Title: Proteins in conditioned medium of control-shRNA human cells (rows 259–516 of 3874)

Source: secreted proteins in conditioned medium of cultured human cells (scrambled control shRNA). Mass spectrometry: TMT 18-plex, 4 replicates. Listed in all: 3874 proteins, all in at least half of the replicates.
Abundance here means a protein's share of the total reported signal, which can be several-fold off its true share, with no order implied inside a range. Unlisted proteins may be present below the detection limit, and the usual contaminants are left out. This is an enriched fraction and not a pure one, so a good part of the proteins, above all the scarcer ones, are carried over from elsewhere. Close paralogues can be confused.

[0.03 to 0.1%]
gene name,protein,usual location
ACOT7,Cytosolic acyl coenzyme A thioester hydrolase,cytoplasm and cytosol
ACTN3,Alpha-actinin-3,
ACTR2,Actin-related protein 2,cytoplasm and cytoskeleton
ACTR3,Actin-related protein 3,cytoplasm and cytoskeleton
ADH5,Alcohol dehydrogenase class-3,cytoplasm
ADK,Adenosine kinase,nucleus and cytoplasm
AHSA1,Activator of 90 kDa heat shock protein ATPase homolog 1,cytoplasm and cytosol
AKR1B1,Aldo-keto reductase family 1 member B1,cytoplasm
AKR1C1,Aldo-keto reductase family 1 member C1,cytoplasm and cytosol
AKR1C3,Aldo-keto reductase family 1 member C3,cytoplasm
ANP32B,Acidic leucine-rich nuclear phosphoprotein 32 family member B,nucleus and cytoplasm
ANXA5,Annexin A5,
ANXA6,Annexin A6,cytoplasm and melanosome
AP1B1,AP-1 complex subunit beta-1,Golgi and cytoplasmic vesicle
AP2A1,AP-2 complex subunit alpha-1,cell membrane and membrane
AP2B1,AP-2 complex subunit beta,cell membrane and membrane
ARCN1,Coatomer subunit delta,cytoplasm and Golgi
ARPC1A,Actin-related protein 2/3 complex subunit 1A,cytoplasm and cytoskeleton
ATIC,Bifunctional purine biosynthesis protein ATIC,cytoplasm and cytosol
AXL,Tyrosine-protein kinase receptor UFO,cell membrane
BLVRA,Biliverdin reductase A,cytoplasm and cytosol
BPNT1,"3'(2'),5'-bisphosphate nucleotidase 1",
CAB39,Calcium-binding protein 39,cytoplasm
CAD,Multifunctional protein CAD,cytoplasm and nucleus
CALB2,Calretinin,synapse and cell projection
CALR,Calreticulin,endoplasmic reticulum and cytoplasm
CALU,Calumenin,endoplasmic reticulum and Golgi
CAND1,Cullin-associated NEDD8-dissociated protein 1,cytoplasm and nucleus
CAPG,Macrophage-capping protein,nucleus and cytoplasm
CAPN1,Calpain-1 catalytic subunit,cytoplasm and cell membrane
CAPN2,Calpain-2 catalytic subunit,cytoplasm and cell membrane
CAPZA2,F-actin-capping protein subunit alpha-2,
CAPZB,F-actin-capping protein subunit beta,cytoplasm and cytoskeleton
CARS1,"Cysteine--tRNA ligase, cytoplasmic",cytoplasm
CCT2,T-complex protein 1 subunit beta,cytoplasm
CCT6A,T-complex protein 1 subunit zeta,cytoplasm
CCT7,T-complex protein 1 subunit eta,cytoplasm
CFB,Complement factor B,secreted and cell surface
CFH,Complement factor H,secreted
CFL2,Cofilin-2,nucleus and cytoplasm
CKB,Creatine kinase B-type,cytoplasm and cytosol
CLSTN3,Calsyntenin-3,postsynaptic cell membrane and endoplasmic reticulum
CNDP2,Cytosolic non-specific dipeptidase,cytoplasm
COPA,Coatomer subunit alpha,cytoplasm and Golgi
COPB1,Coatomer subunit beta,cytoplasm and Golgi
CORO1B,Coronin-1B,cytoplasm and cytoskeleton
COTL1,Coactosin-like protein,cytoplasm and cytoskeleton
CST2,Cystatin-SA,secreted
CST4,Cystatin-S,secreted
CTSV,Cathepsin L2,lysosome
CTSZ,Cathepsin Z,lysosome
CTTN,Src substrate cortactin,cytoplasm and cytoskeleton
CYRIB,CYFIP-related Rac1 interactor B,membrane and mitochondrion
DARS1,"Aspartate--tRNA ligase, cytoplasmic",cytoplasm and cytosol
DDAH1,"N(G),N(G)-dimethylarginine dimethylaminohydrolase 1",
DDX1,ATP-dependent RNA helicase DDX1,nucleus and cytoplasm
DHX9,ATP-dependent RNA helicase A,nucleus and nucleoplasm
DKK1,Dickkopf-related protein 1,secreted
DLD,"Dihydrolipoyl dehydrogenase, mitochondrial",mitochondrion and nucleus
DLST,"Dihydrolipoyllysine-residue succinyltransferase component of 2-oxoglutarate dehydrogenase complex, mitochondrial",mitochondrion and nucleus
DNASE2,Deoxyribonuclease-2-alpha,lysosome
DPP3,Dipeptidyl peptidase 3,cytoplasm and cytosol
DPYSL2,Dihydropyrimidinase-related protein 2,cytoplasm and cytosol
DSG2,Desmoglein-2,cell membrane and cell junction
DSTN,Destrin,
ECM1,Extracellular matrix protein 1,secreted and extracellular space
EEA1,Early endosome antigen 1,cytoplasm and early endosome membrane
EEF1B2,Elongation factor 1-beta,
EIF2S1,Eukaryotic translation initiation factor 2 subunit 1,cytoplasm and stress granule
EIF3B,Eukaryotic translation initiation factor 3 subunit B,cytoplasm and stress granule
EIF3CL,Eukaryotic translation initiation factor 3 subunit C-like protein,cytoplasm
EIF3L,Eukaryotic translation initiation factor 3 subunit L,cytoplasm
EIF4A3,Eukaryotic initiation factor 4A-III,nucleus and cytoplasm
EIF4B,Eukaryotic translation initiation factor 4B,
EIF4G1,Eukaryotic translation initiation factor 4 gamma 1,cytoplasm and nucleus
ENO2,Gamma-enolase,cytoplasm and cell membrane
ENOPH1,Enolase-phosphatase E1,cytoplasm and nucleus
EPRS1,Bifunctional glutamate/proline--tRNA ligase,cytoplasm and cytosol
ETF1,Eukaryotic peptide chain release factor subunit 1,cytoplasm
FBLN1,Fibulin-1,secreted and extracellular space
FBN1,Fibrillin-1,secreted and extracellular space
FERMT2,Fermitin family homolog 2,cytoplasm and cell cortex
FH,"Fumarate hydratase, mitochondrial",mitochondrion and cytoplasm
FKBP1A,Peptidyl-prolyl cis-trans isomerase FKBP1A,cytoplasm and cytosol
FKBP3,Peptidyl-prolyl cis-trans isomerase FKBP3,nucleus
FKBP4,Peptidyl-prolyl cis-trans isomerase FKBP4,cytoplasm and cytosol
FRAS1,Extracellular matrix organizing protein FRAS1,cell membrane
FSCN1,Fascin,cytoplasm and cytosol
FTL,Ferritin light chain,cytoplasmic vesicle and autophagosome
FUCA2,Plasma alpha-L-fucosidase,secreted
G3BP1,Ras GTPase-activating protein-binding protein 1,cytoplasm and cytosol
GAPDHS,"Glyceraldehyde-3-phosphate dehydrogenase, testis-specific",cytoplasm
GART,Trifunctional purine biosynthetic protein adenosine-3,
GBE1,"1,4-alpha-glucan-branching enzyme",
GGCT,Gamma-glutamylcyclotransferase,
GLOD4,Glyoxalase domain-containing protein 4,mitochondrion
GNPDA1,Glucosamine-6-phosphate deaminase 1,cytoplasm
GNS,N-acetylglucosamine-6-sulfatase,lysosome
GRN,Progranulin,secreted and lysosome
GSTP1,Glutathione S-transferase P,cytoplasm and mitochondrion
H1-2,Histone H1.2,nucleus and chromosome
H1-4,Histone H1.4,nucleus and chromosome
H2AC21,Histone H2A type 2-B,nucleus and chromosome
H3-3A,Histone H3.3,nucleus and chromosome
H3-7,Histone H3-7,nucleus and chromosome
HARS2,"Histidine--tRNA ligase, mitochondrial",mitochondrion
HK1,Hexokinase-1,mitochondrion and cytoplasm
HLA-A,"HLA class I histocompatibility antigen, A alpha chain",cell membrane and endoplasmic reticulum
HNRNPA3,Heterogeneous nuclear ribonucleoprotein A3,nucleus
HNRNPCL1,Heterogeneous nuclear ribonucleoprotein C-like 1,nucleus
HNRNPL,Heterogeneous nuclear ribonucleoprotein L,nucleus and nucleoplasm
HNRNPU,Heterogeneous nuclear ribonucleoprotein U,nucleus and chromosome
HPCAL1,Hippocalcin-like protein 1,membrane
HSP90AA4P,Putative heat shock protein HSP 90-alpha A4,cytoplasm
HSP90AB4P,Putative heat shock protein HSP 90-beta 4,cytoplasm
HSP90B1,Endoplasmin,endoplasmic reticulum and sarcoplasmic reticulum lumen
HSPA13,Heat shock 70 kDa protein 13,microsome and endoplasmic reticulum
HSPA4L,Heat shock 70 kDa protein 4L,cytoplasm and nucleus
HSPD1,"60 kDa heat shock protein, mitochondrial",mitochondrion
HSPG2,Basement membrane-specific heparan sulfate proteoglycan core protein,secreted and extracellular space
IARS1,"Isoleucine--tRNA ligase, cytoplasmic",cytoplasm and cytosol
IMPDH2,Inosine-5'-monophosphate dehydrogenase 2,cytoplasm and nucleus
IPO5,Importin-5,cytoplasm and nucleus
IPO7,Importin-7,cytoplasm and nucleus
IPO9,Importin-9,cytoplasm and nucleus
ITGB1,Integrin beta-1,cell membrane and cell projection
KIF5B,Kinesin-1 heavy chain,cytoplasm and cytoskeleton
L1CAM,Neural cell adhesion molecule L1,cell membrane and cell projection
LAMA5,Laminin subunit alpha-5,secreted and extracellular space
LAMB2,Laminin subunit beta-2,secreted and extracellular space
LAMC1,Laminin subunit gamma-1,secreted and extracellular space
LAMC2,Laminin subunit gamma-2,secreted and extracellular space
LAP3,Cytosol aminopeptidase,cytoplasm
LARS1,"Leucine--tRNA ligase, cytoplasmic",cytoplasm
LDLR,Low-density lipoprotein receptor,cell membrane and membrane
LGALS3,Galectin-3,cytoplasm and nucleus
LMNB1,Lamin-B1,nucleus
LMNB2,Lamin-B2,nucleus
MACF1,"Microtubule-actin cross-linking factor 1, isoforms 1/2/3/4/5",cytoplasm and cytoskeleton
MAN2A1,Alpha-mannosidase 2,Golgi
MAP1B,Microtubule-associated protein 1B,cytoplasm and cytoskeleton
MAP1LC3B2,Microtubule-associated protein 1 light chain 3 beta 2,cytoplasmic vesicle and autophagosome membrane
MAP4,Microtubule-associated protein 4,cytoplasm and cytoskeleton
MAPRE1,Microtubule-associated protein RP/EB family member 1,cytoplasm and cytoskeleton
MAT2A,S-adenosylmethionine synthase isoform type-2,
MTHFD1,"C-1-tetrahydrofolate synthase, cytoplasmic",cytoplasm
MYH10,Myosin-10,cell projection and lamellipodium
MYH11,Myosin-11,melanosome
MYL12B,Myosin regulatory light chain 12B,
MYL6,Myosin light polypeptide 6,
NAA15,"N-alpha-acetyltransferase 15, NatA auxiliary subunit",cytoplasm and nucleus
NAP1L1,Nucleosome assembly protein 1-like 1,nucleus and melanosome
NARS1,"Asparagine--tRNA ligase, cytoplasmic",cytoplasm
NASP,Nuclear autoantigenic sperm protein,cytoplasm and nucleus
NIBAN2,Protein Niban 2,cytoplasm and cytosol
NRP1,Neuropilin-1,secreted and mitochondrion
NUDCD1,NudC domain-containing protein 1,cytoplasm and nucleus
NUDT5,ADP-sugar pyrophosphatase,nucleus
NUTF2,Nuclear transport factor 2,cytoplasm and cytosol
OLA1,Obg-like ATPase 1,cytoplasm and nucleus
PA2G4,Proliferation-associated protein 2G4,cytoplasm and nucleus
PAFAH1B1,Platelet-activating factor acetylhydrolase IB subunit beta,cytoplasm and cytoskeleton
PAICS,Bifunctional phosphoribosylaminoimidazole carboxylase/phosphoribosylaminoimidazole succinocarboxamide synthetase,
PAM,Peptidyl-glycine alpha-amidating monooxygenase,cytoplasmic vesicle and secretory vesicle membrane
PARP1,Poly [ADP-ribose] polymerase 1,chromosome and nucleus
PCMT1,Protein-L-isoaspartate(D-aspartate) O-methyltransferase,cytoplasm and cytosol
PCNA,Proliferating cell nuclear antigen,nucleus
PDCD6IP,Programmed cell death 6-interacting protein,cytoplasm and cytosol
PDLIM1,PDZ and LIM domain protein 1,cytoplasm and cytoskeleton
PEPD,Xaa-Pro dipeptidase,
PFAS,Phosphoribosylformylglycinamidine synthase,cytoplasm
PFKP,"ATP-dependent 6-phosphofructokinase, platelet type",cytoplasm
PGAM4,Probable phosphoglycerate mutase 4,
PGLS,6-phosphogluconolactonase,cytoplasm
PGM2,Phosphopentomutase,cytoplasm and cytosol
PITPNB,Phosphatidylinositol transfer protein beta isoform,Golgi and endoplasmic reticulum
PLBD2,Putative phospholipase B-like 2,lysosome
PLOD2,"Procollagen-lysine,2-oxoglutarate 5-dioxygenase 2",rough endoplasmic reticulum membrane
PLOD3,Multifunctional procollagen lysine hydroxylase and glycosyltransferase LH3,rough endoplasmic reticulum and endoplasmic reticulum
PPIF,"Peptidyl-prolyl cis-trans isomerase F, mitochondrial",mitochondrion
PPP1CA,Serine/threonine-protein phosphatase PP1-alpha catalytic subunit,cytoplasm and nucleus
PPP1CB,Serine/threonine-protein phosphatase PP1-beta catalytic subunit,cytoplasm and nucleus
PPP1CC,Serine/threonine-protein phosphatase PP1-gamma catalytic subunit,cytoplasm and nucleus
PPP2R1A,Serine/threonine-protein phosphatase 2A 65 kDa regulatory subunit A alpha isoform,cytoplasm and nucleus
PPP2R5C,Serine/threonine-protein phosphatase 2A 56 kDa regulatory subunit gamma isoform,nucleus and chromosome
PPP2R5D,Serine/threonine-protein phosphatase 2A 56 kDa regulatory subunit delta isoform,cytoplasm and nucleus
PPP5C,Serine/threonine-protein phosphatase 5,nucleus and cytoplasm
PRDX3,"Thioredoxin-dependent peroxide reductase, mitochondrial",mitochondrion and cytoplasm
PRMT1,Protein arginine N-methyltransferase 1,nucleus and nucleoplasm
PRMT5,Protein arginine N-methyltransferase 5,cytoplasm and nucleus
PSMA4,Proteasome subunit alpha type-4,cytoplasm and nucleus
PSMA5,Proteasome subunit alpha type-5,cytoplasm and nucleus
PSMB1,Proteasome subunit beta type-1,cytoplasm and nucleus
PSMB2,Proteasome subunit beta type-2,cytoplasm and nucleus
PSMB5,Proteasome subunit beta type-5,cytoplasm and nucleus
PSMB6,Proteasome subunit beta type-6,cytoplasm and nucleus
PSMC3,26S proteasome regulatory subunit 6A,cytoplasm and nucleus
PSMD2,26S proteasome non-ATPase regulatory subunit 2,
PSMD3,26S proteasome non-ATPase regulatory subunit 3,
PSME1,Proteasome activator complex subunit 1,
PSME2,Proteasome activator complex subunit 2,
PXDN,Peroxidasin homolog,secreted and extracellular space
RAB1A,Ras-related protein Rab-1A,Golgi and endoplasmic reticulum
RAD23B,UV excision repair protein RAD23 homolog B,nucleus and cytoplasm
RAN,GTP-binding nuclear protein Ran,nucleus and cytoplasm
RBBP4,Histone-binding protein RBBP4,nucleus and chromosome
RBBP7,Histone-binding protein RBBP7,nucleus
RBMXL1,"RNA binding motif protein, X-linked-like-1",nucleus
RCC2,Protein RCC2,nucleus and nucleolus
RNH1,Ribonuclease inhibitor,cytoplasm and nucleus
RNPEP,Aminopeptidase B,secreted
RPL3,Large ribosomal subunit protein uL3,nucleus and nucleolus
RPL4,Large ribosomal subunit protein uL4,cytoplasm
RPL5,Large ribosomal subunit protein uL18,cytoplasm and nucleus
RPL6,Large ribosomal subunit protein eL6,cytoplasm and cytosol
RPLP0,Large ribosomal subunit protein uL10,nucleus and cytoplasm
RPS12,Small ribosomal subunit protein eS12,cytoplasm and nucleus
RPS28,Small ribosomal subunit protein eS28,cytoplasm and cytosol
RPS3,Small ribosomal subunit protein uS3,cytoplasm and nucleus
RPS8,Small ribosomal subunit protein eS8,cytoplasm and membrane
RPS9,Small ribosomal subunit protein uS4,cytoplasm and nucleus
RPSA,Small ribosomal subunit protein uS2,cell membrane and cytoplasm
RRBP1,Ribosome-binding protein 1,endoplasmic reticulum
SBDS,Ribosome maturation protein SBDS,cytoplasm and nucleus
SDCBP,Syntenin-1,cell junction and focal adhesion
SEC23A,Protein transport protein Sec23A,cytoplasmic vesicle and copii-coated vesicle membrane
SERBP1,SERPINE1 mRNA-binding protein 1,cytoplasm and nucleus
SERPINB8,Serpin B8,cytoplasm
SERPINB9,Serpin B9,cytoplasm
SF3B3,Splicing factor 3B subunit 3,nucleus
SFPQ,"Splicing factor, proline- and glutamine-rich",nucleus and cytoplasm
SMS,Spermine synthase,
SOD1,Superoxide dismutase [Cu-Zn],cytoplasm and nucleus
SOD2,"Superoxide dismutase [Mn], mitochondrial",mitochondrion
SPTBN2,"Spectrin beta chain, non-erythrocytic 2",cytoplasm and cytoskeleton
SPTBN4,"Spectrin beta chain, non-erythrocytic 4",cytoplasm and cytoskeleton
SRGN,Serglycin,cytoplasmic granule and cytolytic granule
SSB,Lupus La protein,nucleus
SSRP1,FACT complex subunit SSRP1,nucleus and nucleolus
STRAP,Serine-threonine kinase receptor-associated protein,cytoplasm and nucleus
TFRC,Transferrin receptor protein 1,cell membrane and melanosome
THOP1,Thimet oligopeptidase,cytoplasm
TIMP2,Metalloproteinase inhibitor 2,secreted
TLN2,Talin-2,cytoplasm and cell junction
TNC,Tenascin,secreted and extracellular space
TPP2,Tripeptidyl-peptidase 2,cytoplasm and nucleus
TPT1,Translationally-controlled tumor protein,cytoplasm
TSN,Translin,cytoplasm and nucleus
TWF2,Twinfilin-2,cytoplasm and cytoskeleton
TXNRD1,"Thioredoxin reductase 1, cytoplasmic",cytoplasm and nucleus
UBE2V1,Ubiquitin-conjugating enzyme E2 variant 1,nucleus
UBE2V2,Ubiquitin-conjugating enzyme E2 variant 2,
UGP2,UTP--glucose-1-phosphate uridylyltransferase,cytoplasm
ULBP2,UL16-binding protein 2,cell membrane and endoplasmic reticulum
USP14,Ubiquitin carboxyl-terminal hydrolase 14,cytoplasm and cell membrane
VPS26A,Vacuolar protein sorting-associated protein 26A,cytoplasm and endosome membrane
WARS1,"Tryptophan--tRNA ligase, cytoplasmic",cytoplasm
XRCC5,X-ray repair cross-complementing protein 5,nucleus and nucleolus